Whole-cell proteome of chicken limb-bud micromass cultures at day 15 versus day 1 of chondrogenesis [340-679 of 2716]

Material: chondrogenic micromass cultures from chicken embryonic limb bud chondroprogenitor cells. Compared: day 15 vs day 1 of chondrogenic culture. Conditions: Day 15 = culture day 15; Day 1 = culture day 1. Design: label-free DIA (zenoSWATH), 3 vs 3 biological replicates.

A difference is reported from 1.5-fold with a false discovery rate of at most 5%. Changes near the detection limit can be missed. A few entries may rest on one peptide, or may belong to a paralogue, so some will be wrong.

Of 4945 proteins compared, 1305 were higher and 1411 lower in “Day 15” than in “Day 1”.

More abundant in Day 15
Hypoxanthine-guanine phosphoribosyltransferase (HPRT1): 6.9-fold, 3/3 agree; Perilipin (PLIN2): 6.8-fold, 3/3 agree; Voltage-dependent anion-selective channel protein 1 (VDAC1): 6.8-fold, 3/3 agree; Basigin (BSG): 6.7-fold, 3/3 agree; Adipocyte-type fatty acid-binding protein (AFABP): 6.7-fold, 3/3 agree; Protein disulfide-isomerase (P4HB): 6.7-fold, 3/3 agree; Sidoreflexin (SFXN3): 6.6-fold, 3/3 agree; Calsequestrin (CASQ2): 6.6-fold, 3/3 agree; Multidrug resistance-associated protein 1 (ABCC1): 6.5-fold, 3/3 agree; Cystatin domain-containing protein (CST3): 6.5-fold, 3/3 agree; Uncharacterized protein (NHLRC3): 6.5-fold, 3/3 agree; Alpha-galactosidase (NAGA): 6.4-fold, 3/3 agree; Signal peptidase complex catalytic subunit SEC11 (SEC11C): 6.4-fold, 3/3 agree; Uncharacterized protein (BDH2): 6.3-fold, 3/3 agree; Carboxypeptidase Q (CPQ): 6.3-fold, 3/3 agree; Macrophage-capping protein (CAPG): 6.3-fold, 3/3 agree; Ceramidase (ASAH1): 6.2-fold, 3/3 agree; 10-formyltetrahydrofolate dehydrogenase (ALDH1L2): 6.1-fold, 3/3 agree; FERM domain-containing protein (RCJMB04_34k20): 6.1-fold, 3/3 agree; Procollagen-lysine 5-dioxygenase (PLOD1): 6-fold, 3/3 agree; Annexin (Q6QAZ9): 6-fold, 3/3 agree.
Lysosome-associated membrane glycoprotein 1 (LAMP1): 6-fold, 3/3 agree; Sulfatase domain-containing protein (ARSA): 5.9-fold, 3/3 agree; Uncharacterized protein (APPL1): 5.9-fold, 3/3 agree; Aldehyde oxidase (AOX1): 5.9-fold, 3/3 agree; Methyltransf_11 domain-containing protein (METTL7A): 5.9-fold, 3/3 agree; Flavodoxin_2 domain-containing protein (NQO2): 5.9-fold, 3/3 agree; Uncharacterized protein (LOC107051359): 5.9-fold, 3/3 agree; Amine oxidase (AOC3): 5.8-fold, 3/3 agree; Peptidylprolyl isomerase (FKBP7): 5.8-fold, 3/3 agree; PPIase cyclophilin-type domain-containing protein (PPIC): 5.8-fold, 3/3 agree; PLD phosphodiesterase domain-containing protein (A0A3Q2TY54): 5.7-fold, 3/3 agree; Syntrophin beta 1 (RCJMB04_8j5): 5.7-fold, 3/3 agree; Nuclear factor 1 (NFIA): 5.7-fold, 3/3 agree; EF hand-containing protein 1 (EFHD1): 5.7-fold, 3/3 agree; Tudor domain-containing protein 7 (TDRD7): 5.6-fold, 3/3 agree; Protein-L-isoaspartate O-methyltransferase (PCMT1L): 5.6-fold, 3/3 agree; ATP-dependent 6-phosphofructokinase (PFKP): 5.6-fold, 3/3 agree; Uncharacterized protein (NAGLU): 5.5-fold, 3/3 agree; SERPIN domain-containing protein (SERPINE2): 5.5-fold, 3/3 agree; Adenylosuccinate synthetase isozyme 1 (ADSSL1): 5.5-fold, 3/3 agree; Inositol-1-monophosphatase (IMPA2): 5.5-fold, 3/3 agree.
Calcium/calmodulin-dependent protein kinase (CAMK2A): 5.5-fold, 3/3 agree; Fes1 domain-containing protein (SIL1): 5.5-fold, 3/3 agree; Calcium/calmodulin-dependent protein kinase (CAMK2D): 5.5-fold, 3/3 agree; Alpha-mannosidase (MAN2B2): 5.4-fold, 3/3 agree; Uncharacterized protein (SCARB2): 5.4-fold, 3/3 agree; Moesin (MSN): 5.4-fold, 3/3 agree; Glyco_18 domain-containing protein (CHID1): 5.4-fold, 3/3 agree; Septin-type G domain-containing protein (RCJMB04_1d3): 5.3-fold, 3/3 agree; Protein kinase domain-containing protein (PEAK1): 5.3-fold, 3/3 agree; N-acetylglucosamine-6-sulfatase (GNS): 5.3-fold, 3/3 agree; Uncharacterized protein (CPNE3): 5.2-fold, 3/3 agree; GPI ethanolamine phosphate transferase 3 (E1BTA1): 5.2-fold, 2/2 agree; Arylsulfatase (ARSH): 5.2-fold, 3/3 agree; Peptidylprolyl isomerase (FKBP14): 5.2-fold, 3/3 agree; Uncharacterized protein (LOC107053353): 5.2-fold, 3/3 agree; Uncharacterized protein (PDLIM1): 5.2-fold, 3/3 agree; Uncharacterized protein (ACP2): 5.2-fold, 3/3 agree; Uncharacterized protein (TPD52): 5.2-fold, 3/3 agree; Isocitrate dehydrogenase (IDH1): 5.1-fold, 3/3 agree; Uncharacterized protein (CTSV): 5.1-fold, 3/3 agree; Integrin-associated protein (CD47): 5.1-fold, 3/3 agree.
Fructose-bisphosphate aldolase (ALDOC): 5.1-fold, 3/3 agree; 15 kDa phosphoprotein enriched in astrocytes (LOC107049501): 5.1-fold, 3/3 agree; Syndecan (SDC2): 5-fold, 3/3 agree; Uncharacterized protein (TRIM47): 5-fold, 3/3 agree; Peptidylprolyl isomerase (FKBP10): 5-fold, 3/3 agree; Uncharacterized protein (LOC107050990): 5-fold, 3/3 agree; Glutathione transferase (GSTA3): 5-fold, 3/3 agree; Uncharacterized protein (SLC35B2): 5-fold, 3/3 agree; Trans-3-hydroxy-L-proline dehydratase (L3HYPDH): 4.9-fold, 3/3 agree; V-type proton ATPase proteolipid subunit (ATP6V0C): 4.9-fold, 3/3 agree; Delta-1-pyrroline-5-carboxylate synthase (ALDH18A1): 4.8-fold, 3/3 agree; Uncharacterized protein (LOC425607): 4.8-fold, 3/3 agree; Glucosamine 6-phosphate N-acetyltransferase (GNPNAT1): 4.8-fold, 3/3 agree; GM2 ganglioside activator (RCJMB04_14a17): 4.8-fold, 3/3 agree; Fibroblast growth factor receptor FREK (O93418): 4.8-fold, 3/3 agree; Peptidylprolyl isomerase (FKBP11): 4.8-fold, 3/3 agree; PR/SET domain 2 (A0A1D5P015): 4.7-fold, 3/3 agree; Uncharacterized protein (AGA): 4.7-fold, 3/3 agree; Sidoreflexin (SFXN1): 4.7-fold, 3/3 agree; Alpha-actinin-4 (ACTN1): 4.6-fold, 3/3 agree; SAC domain-containing protein (FIG4): 4.6-fold, 2/2 agree.
Type II alpha-keratin IIC (KRT5): 4.6-fold, 3/3 agree; Hippocalcin-like protein 1 (HPCAL1): 4.6-fold, 3/3 agree; Actin-related protein 2/3 complex subunit (ARPC1B): 4.6-fold, 3/3 agree; Uncharacterized protein (SASH1): 4.6-fold, 3/3 agree; Integrin_alpha2 domain-containing protein (ITGA3): 4.5-fold, 3/3 agree; Uncharacterized protein (SH3PXD2A): 4.5-fold, 3/3 agree; Uncharacterized protein (DPP7): 4.5-fold, 3/3 agree; Uncharacterized protein (PDCD6): 4.4-fold, 3/3 agree; Protein YIPF (YIPF1): 4.4-fold, 3/3 agree; PABS domain-containing protein (SRM): 4.4-fold, 3/3 agree; Protein kinase C (PRKCA): 4.4-fold, 3/3 agree; PH domain-containing protein (FAM129B): 4.4-fold, 3/3 agree; Sulfatase domain-containing protein (IDS): 4.4-fold, 3/3 agree; Glyceraldehyde-3-phosphate dehydrogenase (GAPDH): 4.4-fold, 3/3 agree; Uncharacterized protein (PLVAP): 4.4-fold, 3/3 agree; Peptidylprolyl isomerase (FKBP9): 4.4-fold, 3/3 agree; Uncharacterized protein (RP1): 4.4-fold, 3/3 agree; Uncharacterized protein (A0A3Q3ACI1): 4.4-fold, 3/3 agree; GTP-binding protein (cRhoA): 4.4-fold, 3/3 agree; ATP-dependent 6-phosphofructokinase (PFKP): 4.3-fold, 3/3 agree; Uncharacterized protein (RAB31): 4.3-fold, 3/3 agree.
Reverse transcriptase domain-containing protein (A0A3Q2TV15): 4.3-fold, 3/3 agree; Inositol-1-monophosphatase (IMPA1): 4.3-fold, 3/3 agree; Glyco_18 domain-containing protein (CTBS): 4.2-fold, 3/3 agree; Unconventional myosin-6 (MYO6): 4.2-fold, 3/3 agree; Uncharacterized protein (HPCA): 4.2-fold, 3/3 agree; Uncharacterized protein (ENDOD1): 4.2-fold, 3/3 agree; Radixin (EZR): 4.2-fold, 3/3 agree; Ectonucleoside triphosphate diphosphohydrolase 5 (ENTPD5): 4.2-fold, 3/3 agree; Uncharacterized protein (A0A1D5PZM0): 4.2-fold, 3/3 agree; Tropomyosin beta chain (TPM2): 4.2-fold, 3/3 agree; SERPIN domain-containing protein (RCJMB04_6n9): 4.2-fold, 3/3 agree; Phospholipase B-like (PLBD1): 4.1-fold, 3/3 agree; HD domain-containing protein (LOC107056801): 4.1-fold, 3/3 agree; Glutamate--cysteine ligase (GCLC): 4.1-fold, 3/3 agree; Beta-sarcoglycan (SGCB): 4.1-fold, 3/3 agree; 14-3-3 protein zeta (YWHAG): 4.1-fold, 3/3 agree; Ceramide transfer protein (COL4A3BP): 4.1-fold, 3/3 agree; Uncharacterized protein (GYG1): 4.1-fold, 3/3 agree; Uncharacterized protein (M6PR): 4.1-fold, 3/3 agree; Anoctamin (ANO10): 4.1-fold, 3/3 agree; Glutamate dehydrogenase (NAD(P)(+)) (GLUD2): 4.1-fold, 3/3 agree.
Uncharacterized protein (LCP1): 4-fold, 3/3 agree; Asparagine synthetase [glutamine-hydrolyzing] (ASNS): 4-fold, 3/3 agree.

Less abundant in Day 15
Histone H3 (A0A3Q2U578): 5.3-fold, 2/2 agree; RRM domain-containing protein (RCJMB04_20o8): 5.3-fold, 3/3 agree; Uncharacterized protein (CCDC90B): 5.3-fold, 2/2 agree; Late endosomal/lysosomal adaptor and MAPK and MTOR activator 1 (LAMTOR1): 5.3-fold, 3/3 agree; BTB domain-containing protein (KCTD15): 5.3-fold, 3/3 agree; Uncharacterized protein (RBMXL3): 5.2-fold, 3/3 agree; RanGAP1_C domain-containing protein (RANGAP1): 5.2-fold, 3/3 agree; AAA domain-containing protein (RCJMB04_16m20): 5.2-fold, 3/3 agree; Uncharacterized protein (SMUG1): 5.2-fold, 2/2 agree; Aldolase_II domain-containing protein (ADD3): 5.2-fold, 2/2 agree; Uncharacterized protein (SAFB): 5.1-fold, 3/3 agree; Tubulin alpha chain (TUBAL3): 5.1-fold, 3/3 agree; CHCH domain-containing protein (CHCHD4): 5.1-fold, 2/2 agree; Nbl1_Borealin_N domain-containing protein (LOC107057175): 5-fold, 3/3 agree; SRF-dependent transcription regulation-associated protein (SRFBP1): 5-fold, 3/3 agree; RRM domain-containing protein (FUS): 5-fold, 3/3 agree; Chromatin assembly factor 1 subunit B (CHAF1B): 4.9-fold, 2/2 agree; Uncharacterized protein (NUP153): 4.9-fold, 3/3 agree; Protein kinase domain-containing protein (VRK3): 4.9-fold, 2/2 agree; Chromatin assembly factor 1 subunit A (CHAF1A): 4.9-fold, 3/3 agree; GATA-type domain-containing protein (GATAD2B): 4.9-fold, 2/2 agree; HMG box domain-containing protein (SMARCE1): 4.9-fold, 3/3 agree; Uncharacterized protein (MAP1B): 4.8-fold, 3/3 agree.
ATP synthase F1 subunit delta (ATP5D): 4.8-fold, 3/3 agree; Mothers against decapentaplegic homolog (LOC769000): 4.8-fold, 3/3 agree; PDZ domain-containing protein (GIPC1): 4.7-fold, 3/3 agree; Fast myosin heavy chain HCII (MYH1D): 4.7-fold, 3/3 agree; HABP4_PAI-RBP1 domain-containing protein (RCJMB04_14f6): 4.7-fold, 3/3 agree; Uncharacterized protein (IGF2BP2): 4.7-fold, 3/3 agree; SR-related CTD associated factor 4 (RCJMB04_3h16): 4.7-fold, 2/2 agree; VWFA domain-containing protein (CACNA2D3): 4.7-fold, 2/2 agree; Complex I-B14.5a (NDUFA7): 4.6-fold, 3/3 agree; Uncharacterized protein (MARCKSL1): 4.6-fold, 3/3 agree; PIPK domain-containing protein (PIP4K2A): 4.6-fold, 3/3 agree; Uncharacterized protein (MCAM): 4.6-fold, 3/3 agree; 39S ribosomal protein L15, mitochondrial (MRPL15): 4.6-fold, 3/3 agree; Insulin-like growth factor 2 mRNA-binding protein 3 (IGF2BP3): 4.6-fold, 3/3 agree; Chromosome alignment maintaining phosphoprotein 1 (E1BV10): 4.5-fold, 3/3 agree; RNA helicase (DDX17): 4.5-fold, 3/3 agree; SWIB domain-containing protein (SMARCD1): 4.5-fold, 3/3 agree; GrpE protein homolog (GRPEL1): 4.5-fold, 3/3 agree; Protein kinase domain-containing protein (RCJMB04_2j15): 4.5-fold, 3/3 agree; ANK_REP_REGION domain-containing protein (GIT1): 4.4-fold, 2/2 agree; Exportin-4 (XPO4): 4.4-fold, 3/3 agree; CAAT box DNA-binding protein subunit B (A0A3Q2UH30): 4.4-fold, 2/2 agree; RNA-binding protein NOB1 (NOB1): 4.4-fold, 3/3 agree.
Cyclin dependent kinase 2 (CDK2): 4.4-fold, 3/3 agree; Collapsin response mediator protein-1B (CRMP1A): 4.4-fold, 3/3 agree; Uncharacterized protein (HAUS2): 4.3-fold, 2/2 agree; IGF-II mRNA-binding protein 1 (IGF2BP1): 4.3-fold, 3/3 agree; O-GlcNAc transferase subunit p110 (OGT): 4.3-fold, 3/3 agree; Uncharacterized protein (HNRNPM): 4.3-fold, 3/3 agree; Uncharacterized protein (CBX5): 4.3-fold, 3/3 agree; IF rod domain-containing protein (KRT18): 4.3-fold, 3/3 agree; Uncharacterized protein (SRSF5): 4.3-fold, 3/3 agree; Heat shock cognate protein HSP 90-beta (HSP90AB1): 4.2-fold, 3/3 agree; Nonhistone chromosomal protein HMG-17 (HMGN2): 4.2-fold, 3/3 agree; Neuroserpin (SERPINI1): 4.2-fold, 3/3 agree; Uncharacterized protein (LSP1P1): 4.2-fold, 3/3 agree; ELMO domain-containing protein (ELMO2): 4.1-fold, 2/2 agree; RNA binding motif protein 34 (A0A1D5NUA6): 4.1-fold, 3/3 agree; ANK_REP_REGION domain-containing protein (PSMD10): 4.1-fold, 2/2 agree; CMP/dCMP-type deaminase domain-containing protein (DCTD): 4.1-fold, 2/2 agree; Charged multivesicular body protein 2b (CHMP2B): 4.1-fold, 3/3 agree; NifU_N domain-containing protein (ISCU): 4.1-fold, 3/3 agree; Uncharacterized protein (FGGY): 4.1-fold, 2/2 agree; Uncharacterized protein (RBM12B): 4.1-fold, 3/3 agree; FHA domain-containing protein (PPP1R8): 4-fold, 3/3 agree; SAP domain-containing protein (LOC112530285): 4-fold, 3/3 agree.
S-AdoMet_synt_C domain-containing protein (A0A3Q2UHT5): 4-fold, 3/3 agree; 1-phosphatidylinositol 4,5-bisphosphate phosphodiesterase gamma (PLCG1): 4-fold, 3/3 agree; Uncharacterized protein (HNRNPH3): 4-fold, 3/3 agree; ATP synthase subunit beta (ATP5B): 4-fold, 3/3 agree; Protein kinase domain-containing protein (NEK1): 4-fold, 2/2 agree; 28S ribosomal protein S31, mitochondrial (MRPS31): 4-fold, 3/3 agree; Small ubiquitin-related modifier 1 (SUMO1): 3.9-fold, 3/3 agree; SMAP domain-containing protein (RSRC2): 3.9-fold, 3/3 agree; Uncharacterized protein (EMILIN2): 3.9-fold, 2/2 agree; DNA-dependent protein kinase catalytic subunit (PRKDC): 3.9-fold, 2/2 agree; Pericentriolar material 1 protein (PCM1): 3.9-fold, 3/3 agree; Uncharacterized protein (MYH1D): 3.9-fold, 3/3 agree; Uncharacterized protein (FUBP1): 3.8-fold, 3/3 agree; Uncharacterized protein (SRSF5): 3.8-fold, 2/2 agree; Female-lethal(2)D homolog (WTAP): 3.8-fold, 3/3 agree; PAT1 domain-containing protein (PATL1): 3.8-fold, 3/3 agree; Tubulin beta chain (TUBB2A): 3.8-fold, 3/3 agree; Bifunctional lysine-specific demethylase and histidyl-hydroxylase (C5H14ORF169): 3.8-fold, 3/3 agree; Uncharacterized protein (BAZ1B): 3.8-fold, 3/3 agree; Alpha N-catenin (CTNNA2): 3.8-fold, 3/3 agree; Uncharacterized protein (RBM15): 3.8-fold, 3/3 agree; Ribonuclease H2 subunit B (RNASEH2B): 3.8-fold, 3/3 agree; Uncharacterized protein (MTA1): 3.8-fold, 3/3 agree.
Methylthioribose-1-phosphate isomerase (MRI1): 3.7-fold, 3/3 agree; POU domain protein (POU2F1): 3.7-fold, 2/2 agree; Uncharacterized protein (RPS19): 3.7-fold, 3/3 agree; J domain-containing protein (DNAJC9): 3.7-fold, 3/3 agree; Uncharacterized protein (HPS3): 3.7-fold, 3/3 agree; H1.10 linker histone (H1-10): 3.7-fold, 3/3 agree; Uncharacterized protein (CTBP2): 3.7-fold, 3/3 agree; Sodium/potassium-transporting ATPase subunit beta (ATP1B1): 3.7-fold, 3/3 agree; Uncharacterized protein (SMARCA2): 3.7-fold, 3/3 agree; DUF1394 domain-containing protein (FAM49A): 3.7-fold, 2/2 agree; Complex I-23kD (NDUFS8): 3.7-fold, 3/3 agree; Uncharacterized protein (SMARCA5): 3.7-fold, 3/3 agree; DNA-directed RNA polymerase (A0A3Q2UD05): 3.7-fold, 3/3 agree; PHD-type domain-containing protein (RSF1): 3.7-fold, 2/2 agree; Guanine nucleotide-binding protein-like 3 (GNL3): 3.7-fold, 3/3 agree; UDG domain-containing protein (TDG): 3.7-fold, 3/3 agree; Endophilin-A2 (SH3GL1): 3.7-fold, 3/3 agree; Uncharacterized protein (HPF1): 3.6-fold, 2/2 agree; Uncharacterized protein (NAP1L1): 3.6-fold, 3/3 agree; 3-hydroxyacyl-[acyl-carrier-protein] dehydratase (FASN): 3.6-fold, 3/3 agree; ATP synthase subunit d, mitochondrial (ATP5H): 3.6-fold, 3/3 agree; Nrf1_DNA-bind domain-containing protein (IBR): 3.6-fold, 3/3 agree; Fibronectin (FN1): 3.6-fold, 3/3 agree.
NOT2_3_5 domain-containing protein (CNOT2): 3.6-fold, 3/3 agree; Replication factor C subunit 2 (RFC2): 3.6-fold, 3/3 agree; BSD domain-containing protein (SYAP1): 3.6-fold, 2/2 agree; RRM domain-containing protein (SRSF3): 3.6-fold, 3/3 agree; Uncharacterized protein (EHMT1): 3.5-fold, 3/3 agree; Mini-chromosome maintenance complex-binding protein (MCMBP): 3.5-fold, 3/3 agree; Dual-specificity mitogen-activated protein kinase kinase 2 (MAP2K2): 3.5-fold, 3/3 agree; Uncharacterized protein (LOC107049580): 3.5-fold, 2/2 agree; 3-hydroxy-3-methylglutaryl coenzyme A synthase (HMGCS1): 3.5-fold, 3/3 agree; Nucleoporin NDC1 (NDC1): 3.5-fold, 3/3 agree; Fcf2 domain-containing protein (BCAR3): 3.5-fold, 3/3 agree; Transcription and mRNA export factor ENY2 (ENY2): 3.5-fold, 3/3 agree.

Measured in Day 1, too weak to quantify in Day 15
acidPPc domain-containing protein (PLPP3): 3/3 replicates; Uncharacterized protein (BCL2L13): 3/3 replicates; Uncharacterized protein (F1NG23): 3/3 replicates; Homeobox domain-containing protein (HOXA10): 3/3 replicates; Uncharacterized protein (MRGBP): 3/3 replicates; Cyclin N-terminal domain-containing protein (CCNB1): 3/3 replicates; Collagen XVIII (O93419): 3/3 replicates; BCL9 domain-containing protein (BCL9): 3/3 replicates; Uncharacterized protein (NUFIP2): 3/3 replicates; Transcription factor 12 (TCF12): 3/3 replicates; CUGBP Elav-like family member 2 (CELF2): 3/3 replicates; Septin (SEPT12): 3/3 replicates; DM domain-containing protein (DMRT3): 3/3 replicates; Uncharacterized protein (TPX2): 3/3 replicates; Uncharacterized protein (AVEN): 3/3 replicates; WW domain-binding protein 4 (WBP4): 3/3 replicates; Calcium signal-modulating cyclophilin ligand (CAMLG): 3/3 replicates; Single-stranded DNA-binding protein 3 (SSBP3): 3/3 replicates; Protein unc-45 homolog B (UNC45B): 3/3 replicates; Receptor protein-tyrosine kinase (EPHA4): 3/3 replicates; Uncharacterized protein (CLMN): 3/3 replicates; RECA_2 domain-containing protein (RAD51B): 3/3 replicates; Tumor protein p53-inducible protein 11 (TP53I11): 3/3 replicates; Uncharacterized protein (A0A1D5PDV7): 3/3 replicates; t-SNARE coiled-coil homology domain-containing protein (RCJMB04_4l20): 3/3 replicates; Uncharacterized protein (ZFHX3): 3/3 replicates; Vestigial like family member 4 (RCJMB04_23f9): 3/3 replicates; RRM domain-containing protein (RBPMS): 3/3 replicates; Nsl1 protein (Nsl1/DC31): 3/3 replicates; PI-PLC Y-box domain-containing protein (SAMD4B): 3/3 replicates.
Uncharacterized protein (PCDH18): 3/3 replicates; Uncharacterized protein (UNK): 3/3 replicates; Uncharacterized protein (ZMYND11): 3/3 replicates; Uncharacterized protein (ZNF423): 3/3 replicates; Uncharacterized protein (RACGAP1): 3/3 replicates; Uncharacterized protein (TRAF7): 3/3 replicates; Polyhomeotic homolog 2 (A0A1D5P471): 3/3 replicates; Uncharacterized protein (GPC2): 3/3 replicates; Protein LTV1 homolog (LTV1): 3/3 replicates; Nucleoporin NUP42 (NUP42): 3/3 replicates; LIM domain-binding protein 2 (LDB2): 3/3 replicates; Protein TSSC4 (RCJMB04_16b6): 3/3 replicates; Deacetylase sirtuin-type domain-containing protein (SIRT1): 3/3 replicates; Uncharacterized protein (ZNF521): 3/3 replicates; SDE2 telomere maintenance homolog (F1P5H3): 3/3 replicates; Zinc finger CCCH domain-containing protein 14 (ZC3H14): 3/3 replicates; CS domain-containing protein (NUDCD2): 3/3 replicates; Uridine/cytidine kinase (LOC776992): 3/3 replicates; Uncharacterized protein (ZNF618): 3/3 replicates; LIM domain-containing protein 1 (LIMD1): 3/3 replicates; WH2 domain-containing protein (WIPF2): 3/3 replicates; LIM zinc-binding domain-containing protein (LIMD2): 3/3 replicates; PAX transactivation activation domain-interacting protein (PAXIP1): 3/3 replicates; Telomere-associated protein RIF1 (RIF1): 3/3 replicates; Rod_C domain-containing protein (F1NPK2): 3/3 replicates; Thymidylat_synt domain-containing protein (A0A3Q2UJS8): 3/3 replicates; Histone-lysine N-methyltransferase NSD3 (WHSC1L1): 3/3 replicates; Uncharacterized protein (WHSC1): 3/3 replicates; PRP18 homolog (PRPF18): 3/3 replicates; DNA topoisomerase I (P79994): 3/3 replicates.
HMG box domain-containing protein (TCF7L1): 3/3 replicates; DGCR8 microprocessor complex subunit (DGCR8): 3/3 replicates; RING-type domain-containing protein (SCAF11): 3/3 replicates; WH2 domain-containing protein (RCJMB04_9m19): 3/3 replicates; Myosin regulatory light chain 2, skeletal muscle isoform (MYLPF): 3/3 replicates; Uncharacterized protein (FAM168A): 3/3 replicates; Death domain-containing protein (TNFRSF14): 3/3 replicates; Mediator of RNA polymerase II transcription subunit 18 (MED18): 3/3 replicates; Nuclear nucleic acid-binding protein C1D (C1D): 3/3 replicates; Uncharacterized protein (PPP1R2): 3/3 replicates; Uncharacterized protein (SLC39A10): 3/3 replicates; Uncharacterized protein (STAU1): 3/3 replicates; Pre-mRNA-splicing factor SLU7 (SLU7): 3/3 replicates; Rho-GAP domain-containing protein (ARHGAP11B): 3/3 replicates; Uncharacterized protein (PRKCDBP): 3/3 replicates; TAF domain-containing protein (TAF6L): 3/3 replicates; Uncharacterized protein (A0A3Q2U164): 3/3 replicates; Histone acetyltransferase (EP300): 3/3 replicates; RFX-type winged-helix domain-containing protein (RFX3): 3/3 replicates; PrdX deacylase domain-containing protein 1 (PRORSD1P): 3/3 replicates; Uncharacterized protein (C14H7orf26): 3/3 replicates; Signal transducing adapter molecule 2 (STAM2): 3/3 replicates; PR domain zinc finger protein 10 (PRDM10): 3/3 replicates; SLAIN motif family member 2 isoform 1 (SLAIN2): 3/3 replicates; Allograft inflammatory factor 1-like protein (C9ORF58): 3/3 replicates.